## Serum metabolites in septic versus sham-operated mice given unlabelled serine (negative-ion LC-MS)

Cecal ligation and puncture (CLP) produces polymicrobial sepsis from leakage of gut contents; sham mice have the same operation without it. All mice received saline, one imipenem/cilastatin dose and 500 mg/kg unlabelled L-serine by gavage at 6 and 18 hours, and serum collected at 24 hours was profiled by negative-mode LC-MS.

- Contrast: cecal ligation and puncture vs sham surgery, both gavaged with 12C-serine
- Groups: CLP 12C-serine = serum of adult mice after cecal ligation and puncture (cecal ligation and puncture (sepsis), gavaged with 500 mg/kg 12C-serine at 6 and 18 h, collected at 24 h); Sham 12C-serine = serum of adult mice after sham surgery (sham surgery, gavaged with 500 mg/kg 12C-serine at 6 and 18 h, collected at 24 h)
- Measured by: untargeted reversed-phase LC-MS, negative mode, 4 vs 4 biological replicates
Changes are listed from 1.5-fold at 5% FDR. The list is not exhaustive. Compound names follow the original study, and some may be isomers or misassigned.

Of 47 compounds tested, 9 were higher and 16 lower in “CLP 12C-serine” than in “Sham 12C-serine”.

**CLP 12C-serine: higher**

| compound | fold change | replicates agreeing |
| --- | --- | --- |
| N-Glycolylneuraminic acid | 270x | 4/4 |
| 4-Phenolsulfonic acid | 25x | 4/4 |
| Glucuronic acid | 7.7x | 4/4 |
| Itaconic acid | 7.5x | 4/4 |
| 2-(Hydroxymethyl)butanoic acid | 3.9x | 4/4 |
| 2-Hydroxyisocaproic acid | 2.4x | 4/4 |
| Uracil | 2.3x | 4/4 |
| cis-Aconitic acid | 2.2x | 4/4 |
| Deoxyuridine | 1.9x | 4/4 |

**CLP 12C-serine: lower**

| metabolite | fold change | replicates agreeing |
| --- | --- | --- |
| UMP | 96x | 4/4 |
| Taurocholic acid | 19x | 4/4 |
| Succinic acid | 6x | 4/4 |
| Uridine | 4.5x | 4/4 |
| Glutathione | 3.9x | 4/4 |
| 2-Oxoglutaric acid | 3x | 4/4 |
| Glutathione disulfide | 2.5x | 4/4 |
| Glycolic acid | 2.5x | 4/4 |
| Uric acid | 2x | 4/4 |
| Hexose | 1.7x | 4/4 |
| Lactic acid | 1.7x | 4/4 |
| Xylose | 1.6x | 4/4 |
| 3-Methyl-2-oxovaleric acid or 4-Methyl-2-oxovaleric acid | 1.6x | 4/4 |
| Malic acid | 1.6x | 4/4 |
| Glutamine | 1.6x | 4/4 |
| Fumaric acid | 1.6x | 4/4 |

Itaconic acid, made by activated macrophages from cis-aconitate, rises together with cis-aconitic acid, and free N-glycolylneuraminic acid shows the largest increase. Tricarboxylic acid cycle intermediates (succinic, 2-oxoglutaric, fumaric, malic acid), reduced and oxidized glutathione, UMP and uridine are lower in septic serum.